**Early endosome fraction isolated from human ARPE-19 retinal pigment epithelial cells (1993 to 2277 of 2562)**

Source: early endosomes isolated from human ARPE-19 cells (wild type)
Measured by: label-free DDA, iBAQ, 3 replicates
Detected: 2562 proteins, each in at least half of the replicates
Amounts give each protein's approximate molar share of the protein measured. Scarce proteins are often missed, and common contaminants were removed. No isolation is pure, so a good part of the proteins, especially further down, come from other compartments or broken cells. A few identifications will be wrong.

gene,description,abundance (ppm)
MCOLN3,Mucolipin-3,9.1
FAT4,Protocadherin Fat 4,9.1
DECR1,"2,4-dienoyl-CoA reductase [(3E)-enoyl-CoA-producing], mitochondrial",9
HSPA13,Heat shock 70 kDa protein 13,9
AGAP3,"Arf-GAP with GTPase, ANK repeat and PH domain-containing protein 3",9
UBE2V1/UBE2V2,Ubiquitin-conjugating enzyme E2 variant 1,9
FBN1,Fibrillin-1,8.9
TAX1BP1,Tax1-binding protein 1,8.9
KLC1,Kinesin light chain 1,8.9
SERPINB1,Leukocyte elastase inhibitor,8.8
PGAP6,Post-GPI attachment to proteins factor 6,8.8
HNRNPM,Heterogeneous nuclear ribonucleoprotein M,8.8
SGPP1,Sphingosine-1-phosphate phosphatase 1,8.7
DSE,Dermatan-sulfate epimerase,8.7
ABR,Active breakpoint cluster region-related protein,8.7
TMEM94,Transmembrane protein 94,8.7
WLS,Protein wntless homolog,8.7
EXTL2,Exostosin-like 2,8.6
PIGS,GPI-anchor transamidase component PIGS,8.6
MEAK7,MTOR-associated protein MEAK7,8.6
SOD3,Extracellular superoxide dismutase [Cu-Zn],8.6
NUTF2,Nuclear transport factor 2,8.5
PPM1L,Protein phosphatase 1L,8.5
DIP2B,Disco-interacting protein 2 homolog B,8.5
RELA,Transcription factor p65,8.5
B4GALT4,"Beta-1,4-galactosyltransferase 4",8.5
LACTB2,Endoribonuclease LACTB2,8.4
RHOBTB3,Rho-related BTB domain-containing protein 3,8.4
TRAM2,Translocating chain-associated membrane protein 2,8.3
COL12A1,Collagen alpha-1(XII) chain,8.3
HACL1,2-hydroxyacyl-CoA lyase 1,8.3
CHP1,Calcineurin B homologous protein 1,8.3
APRT,Adenine phosphoribosyltransferase,8.3
SV2A,Synaptic vesicle glycoprotein 2A,8.3
PPP2CA/PPP2CB,Serine/threonine-protein phosphatase 2A catalytic subunit alpha isoform,8.3
PSEN2,Presenilin-2,8.2
ADSS2,Adenylosuccinate synthetase isozyme 2,8.2
IFT81,Intraflagellar transport protein 81 homolog,8.2
MYO5A,Unconventional myosin-Va,8.2
SCRN1,Secernin-1,8.2
DHCR24,Delta(24)-sterol reductase,8.2
UFSP2,Ufm1-specific protease 2,8.2
POGLUT2,Protein O-glucosyltransferase 2,8.2
SLC9A1,Sodium/hydrogen exchanger 1,8.1
BMP2K,BMP-2-inducible protein kinase,8.1
EXT1,Exostosin-1,8.1
MDGA1,MAM domain-containing glycosylphosphatidylinositol anchor protein 1,8
ABCD1,ATP-binding cassette sub-family D member 1,8
HNRNPA1/HNRNPA1L2,Heterogeneous nuclear ribonucleoprotein A1,8
AK2,"Adenylate kinase 2, mitochondrial",8
PLPP3,Phospholipid phosphatase 3,8
SLC9A8,Sodium/hydrogen exchanger 8,7.9
VPS33A,Vacuolar protein sorting-associated protein 33A,7.9
USP33,Ubiquitin carboxyl-terminal hydrolase 33,7.9
ATL2,Atlastin-2,7.9
ERLEC1,Endoplasmic reticulum lectin 1,7.9
LMBRD2,G-protein coupled receptor-associated protein LMBRD2,7.9
DNAH5,Dynein axonemal heavy chain 5,7.8
RUVBL2,RuvB-like 2,7.8
KCTD10,Potassium channel tetramerization domain containing 10,7.8
CHCHD3,MICOS complex subunit MIC19,7.8
CNPY4,Protein canopy homolog 4,7.8
TUFM,"Elongation factor Tu, mitochondrial",7.7
ADH5,Alcohol dehydrogenase class-3,7.7
AFTPH,Aftiphilin,7.7
SLC25A1,"Tricarboxylate transport protein, mitochondrial",7.7
CCDC28A,Coiled-coil domain-containing protein 28A,7.7
TRIP6,Thyroid receptor-interacting protein 6,7.7
PCYOX1L,Prenylcysteine oxidase 1-like,7.6
GSDME,Gasdermin-E,7.6
VPS18,Vacuolar protein sorting-associated protein 18 homolog,7.6
ABHD17B,Alpha/beta hydrolase domain-containing protein 17B,7.6
PSMD7,26S proteasome non-ATPase regulatory subunit 7,7.6
SLC19A1,Reduced folate transporter,7.5
CNTN1,Contactin-1,7.5
PTDSS1,Phosphatidylserine synthase 1,7.5
CARS1,"Cysteine--tRNA ligase, cytoplasmic",7.5
ERC1,ELKS/Rab6-interacting/CAST family member 1,7.4
CSNK1D/CSNK1E,Casein kinase I isoform delta,7.4
TMEM245,Transmembrane protein 245,7.3
OS9,Protein OS-9,7.2
PCNA,Proliferating cell nuclear antigen,7.2
CAPN2,Calpain-2 catalytic subunit,7.2
ANKFY1,Rabankyrin-5,7.2
VPS8,Vacuolar protein sorting-associated protein 8 homolog,7.2
MFSD8,Major facilitator superfamily domain-containing protein 8,7.1
COPZ1,Coatomer subunit zeta-1,7.1
CHPF2,Chondroitin sulfate glucuronyltransferase,7.1
ANK2,Ankyrin-2,7.1
RNFT2,E3 ubiquitin-protein ligase RNFT2,7.1
DDAH1,"N(G),N(G)-dimethylarginine dimethylaminohydrolase 1",7.1
FDPS,Farnesyl pyrophosphate synthase,7
MSRA,Mitochondrial peptide methionine sulfoxide reductase,7
ZC3HAV1,Zinc finger CCCH-type antiviral protein 1,7
CIRBP,Cold-inducible RNA-binding protein,7
TSKU,Tsukushi,7
TES,Testin,7
ATRN,Attractin,7
ALDH16A1,Aldehyde dehydrogenase family 16 member A1,7
TRIP11,Thyroid receptor-interacting protein 11,6.9
MTMR10,Myotubularin-related protein 10,6.9
PIP5K1B,Phosphatidylinositol 4-phosphate 5-kinase type-1 beta,6.9
DLD,"Dihydrolipoyl dehydrogenase, mitochondrial",6.9
DAAM1,Disheveled-associated activator of morphogenesis 1,6.9
SLC35E2B/SLC35E2A,Solute carrier family 35 member E2B,6.9
ST3GAL2,"CMP-N-acetylneuraminate-beta-galactosamide-alpha-2,3-sialyltransferase 2",6.9
ANXA7,Annexin A7,6.9
AHCYL2,Adenosylhomocysteinase 3,6.9
C1QBP,"Complement component 1 Q subcomponent-binding protein, mitochondrial",6.8
PKN1,Serine/threonine-protein kinase N1,6.8
DARS1,"Aspartate--tRNA ligase, cytoplasmic",6.8
TGFBR1,TGF-beta receptor type-1,6.8
MFSD14A,Hippocampus abundant transcript 1 protein,6.7
SEC23IP,SEC23-interacting protein,6.7
DEGS1,Sphingolipid delta(4)-desaturase DES1,6.7
STON1,Stonin-1,6.7
GBF1,Golgi-specific brefeldin A-resistance guanine nucleotide exchange factor 1,6.6
ADD3,Gamma-adducin,6.6
VPS51,Vacuolar protein sorting-associated protein 51 homolog,6.6
TAP1,Antigen peptide transporter 1,6.6
HADHA,"Trifunctional enzyme subunit alpha, mitochondrial",6.6
TTC7A,Tetratricopeptide repeat protein 7A,6.6
ACAD11,Acyl-CoA dehydrogenase family member 11,6.6
PRKRA,Interferon-inducible double-stranded RNA-dependent protein kinase activator A,6.6
TJP2,Tight junction protein 2,6.6
WDR11,WD repeat-containing protein 11,6.5
DNM2,Dynamin-2,6.5
SLMAP,Sarcolemmal membrane-associated protein,6.5
C1orf43,Protein C1orf43,6.4
VPS52,Vacuolar protein sorting-associated protein 52 homolog,6.4
SPATS2L,SPATS2-like protein,6.3
TSN,Translin,6.3
G3BP2,Ras GTPase-activating protein-binding protein 2,6.3
PSG4,Pregnancy-specific beta-1-glycoprotein 4,6.3
AIMP2,Aminoacyl tRNA synthase complex-interacting multifunctional protein 2,6.3
IFT74,Intraflagellar transport protein 74 homolog,6.3
TUBB6,Tubulin beta-6 chain,6.2
SHOC2,Leucine-rich repeat protein SHOC-2,6.2
MBTPS1,Membrane-bound transcription factor site-1 protease,6.2
FTL,Ferritin light chain,6.2
TMTC3,Protein O-mannosyl-transferase TMTC3,6.2
GGH,Gamma-glutamyl hydrolase,6.2
MRAS,Ras-related protein M-Ras,6.1
SLK,STE20-like serine/threonine-protein kinase,6.1
COMMD10,COMM domain-containing protein 10,6.1
CPNE3,Copine-3,6.1
EPRS1,Bifunctional glutamate/proline--tRNA ligase,6.1
ABI2,Abl interactor 2,6.1
RAB43,Ras-related protein Rab-43,6.1
GXYLT1,Glucoside xylosyltransferase 1,6
FRMD4A,FERM domain-containing protein 4A,6
CCPG1,Cell cycle progression protein 1,6
FRMD8,FERM domain-containing protein 8,6
SCG2,Secretogranin-2,6
COL11A1,Collagen alpha-1(XI) chain,6
SEMA3B,Semaphorin-3B,5.9
AAAS,Aladin,5.9
LSG1,Large subunit GTPase 1 homolog,5.9
ZDHHC15,Palmitoyltransferase ZDHHC15,5.8
GYG1,Glycogenin-1,5.8
TUBB3,Tubulin beta-3 chain,5.8
ARHGEF26,Rho guanine nucleotide exchange factor 26,5.8
DDX6,Probable ATP-dependent RNA helicase DDX6,5.7
SYTL2,Synaptotagmin-like protein 2,5.7
LRRC7,Leucine-rich repeat-containing protein 7,5.7
ADAM22,Disintegrin and metalloproteinase domain-containing protein 22,5.7
SH2D4A,SH2 domain-containing protein 4A,5.7
ZW10,Centromere/kinetochore protein zw10 homolog,5.7
DERL1,Derlin-1,5.7
ACSL5,Long-chain-fatty-acid--CoA ligase 5,5.6
STK11IP,Serine/threonine-protein kinase 11-interacting protein,5.6
AP3B1,AP-3 complex subunit beta-1,5.6
TOM1L1,TOM1-like protein 1,5.6
NAP1L1,Nucleosome assembly protein 1-like 1,5.6
AMOTL1,Angiomotin-like protein 1,5.6
SGMS1,Phosphatidylcholine:ceramide cholinephosphotransferase 1,5.5
IMMT,MICOS complex subunit MIC60,5.5
TMEM178B,Transmembrane protein 178B,5.5
ECI1,"Enoyl-CoA delta isomerase 1, mitochondrial",5.5
FAT3,Protocadherin Fat 3,5.4
GRK6,G protein-coupled receptor kinase 6,5.4
NPEPPS,Puromycin-sensitive aminopeptidase,5.4
RTN4R,Reticulon-4 receptor,5.4
SWAP70,Switch-associated protein 70,5.4
TAP2,Antigen peptide transporter 2,5.4
SLC35A5,UDP-sugar transporter protein SLC35A5,5.3
EIF4G2,Eukaryotic translation initiation factor 4 gamma 2,5.3
POGLUT1,Protein O-glucosyltransferase 1,5.3
PARP1,Poly [ADP-ribose] polymerase 1,5.3
STAU1,Double-stranded RNA-binding protein Staufen homolog 1,5.3
ANK3,Ankyrin-3,5.3
DAGLA,Diacylglycerol lipase-alpha,5.3
P3H4,Endoplasmic reticulum protein SC65,5.3
MINPP1,Multiple inositol polyphosphate phosphatase 1,5.3
SCFD1,Sec1 family domain-containing protein 1,5.3
HOOK3,Protein Hook homolog 3,5.3
LTBP3,Latent-transforming growth factor beta-binding protein 3,5.2
GPD2,"Glycerol-3-phosphate dehydrogenase, mitochondrial",5.2
PIP4K2C,Phosphatidylinositol 5-phosphate 4-kinase type-2 gamma,5.2
PLD2,Phospholipase D2,5.2
PAPSS2,Bifunctional 3'-phosphoadenosine 5'-phosphosulfate synthase 2,5.2
C2CD2L,Phospholipid transfer protein C2CD2L,5.1
IL17RA,Interleukin-17 receptor A,5.1
ACOT8,Acyl-coenzyme A thioesterase 8,5.1
KCTD16,BTB/POZ domain-containing protein KCTD16,5.1
UBE2J1,Ubiquitin-conjugating enzyme E2 J1,5.1
TOMM34,Mitochondrial import receptor subunit TOM34,5.1
STBD1,Starch-binding domain-containing protein 1,5
CSK,Tyrosine-protein kinase CSK,5
WFS1,Wolframin,5
RUFY1,RUN and FYVE domain-containing protein 1,5
BAMBI,BMP and activin membrane-bound inhibitor homolog,5
C1orf159,Uncharacterized protein C1orf159,5
KARS1,Lysine--tRNA ligase,5
AARS1,"Alanine--tRNA ligase, cytoplasmic",5
STON2,Stonin-2,5
MOSPD2,Motile sperm domain-containing protein 2,5
B4GALT5,"Beta-1,4-galactosyltransferase 5",5
PI4K2B,Phosphatidylinositol 4-kinase type 2-beta,4.9
NDUFS2,"NADH dehydrogenase [ubiquinone] iron-sulfur protein 2, mitochondrial",4.9
SNTA1,Alpha-1-syntrophin,4.9
BECN1,Beclin-1,4.8
PTPN23,Tyrosine-protein phosphatase non-receptor type 23,4.8
IDH1,Isocitrate dehydrogenase [NADP] cytoplasmic,4.8
MAN2B1,Lysosomal alpha-mannosidase,4.8
VPS4B,Vacuolar protein sorting-associated protein 4B,4.8
PTPN13,Tyrosine-protein phosphatase non-receptor type 13,4.8
DRG1,Developmentally-regulated GTP-binding protein 1,4.8
RAB39A,Ras-related protein Rab-39A,4.8
SFXN3,Sideroflexin-3,4.8
KLC2,Kinesin light chain 2,4.7
CPNE1,Copine-1,4.7
SYT11,Synaptotagmin-11,4.7
DHX9,ATP-dependent RNA helicase A,4.7
CAND1,Cullin-associated NEDD8-dissociated protein 1,4.7
DLST,"Dihydrolipoyllysine-residue succinyltransferase component of 2-oxoglutarate dehydrogenase complex, mitochondrial",4.7
RGS7,Regulator of G-protein signaling 7,4.7
IDH2,"Isocitrate dehydrogenase [NADP], mitochondrial",4.7
MTMR2,"Phosphatidylinositol-3,5-bisphosphate 3-phosphatase MTMR2",4.7
NOMO1,BOS complex subunit NOMO1,4.6
GMPS,GMP synthase [glutamine-hydrolyzing],4.6
NUP210,Nuclear pore membrane glycoprotein 210,4.6
TYK2,Non-receptor tyrosine-protein kinase TYK2,4.6
DOCK9,Dedicator of cytokinesis protein 9,4.6
CALCOCO2,Calcium-binding and coiled-coil domain-containing protein 2,4.6
MPP1,55 kDa erythrocyte membrane protein,4.6
RNF130,E3 ubiquitin-protein ligase RNF130,4.6
OPA1,"Dynamin-like GTPase OPA1, mitochondrial",4.6
PRKAA1,5'-AMP-activated protein kinase catalytic subunit alpha-1,4.5
LCLAT1,Lysocardiolipin acyltransferase 1,4.5
IQGAP2,Ras GTPase-activating-like protein IQGAP2,4.5
EHD3,EH domain-containing protein 3,4.5
MAN1A1,"Mannosyl-oligosaccharide 1,2-alpha-mannosidase IA",4.5
TAPT1,Transmembrane anterior posterior transformation protein 1 homolog,4.5
DNAJB6,DnaJ homolog subfamily B member 6,4.5
SLC35A2,UDP-galactose translocator,4.5
FRMD5,FERM domain-containing protein 5,4.5
IQGAP3,Ras GTPase-activating-like protein IQGAP3,4.5
TREX1,Three-prime repair exonuclease 1,4.4
TRAPPC11,Trafficking protein particle complex subunit 11,4.4
SMPD1,Sphingomyelin phosphodiesterase,4.4
MFRP,Membrane frizzled-related protein,4.4
SIDT2,SID1 transmembrane family member 2,4.4
DOCK7,Dedicator of cytokinesis protein 7,4.4
MYO10,Unconventional myosin-X,4.4
CTDSPL,CTD small phosphatase-like protein,4.4
CDK1,Cyclin-dependent kinase 1,4.4
UBTF,Nucleolar transcription factor 1,4.4
PALLD,Palladin,4.3
GASK1B,Golgi-associated kinase 1B,4.3
NCOA4,Nuclear receptor coactivator 4,4.3
STXBP5,Syntaxin-binding protein 5,4.3
G3BP1,Ras GTPase-activating protein-binding protein 1,4.2
FH,"Fumarate hydratase, mitochondrial",4.2
FRS2,Fibroblast growth factor receptor substrate 2,4.2
PLD5,Inactive phospholipase D5,4.2
SLC25A13,"Electrogenic aspartate/glutamate antiporter SLC25A13, mitochondrial",4.2
ACTR1A/ACTR1B,Alpha-centractin,4.2
PARP14,Protein mono-ADP-ribosyltransferase PARP14,4.1
PSMA4,Proteasome subunit alpha type-4,4.1
NEBL,Nebulette,4.1
SORBS3,Vinexin,4.1
PSMC6,26S proteasome regulatory subunit 10B,4.1
ADCY6/ADCY5,Adenylate cyclase type 6,4.1
TWF1,Twinfilin-1,4.1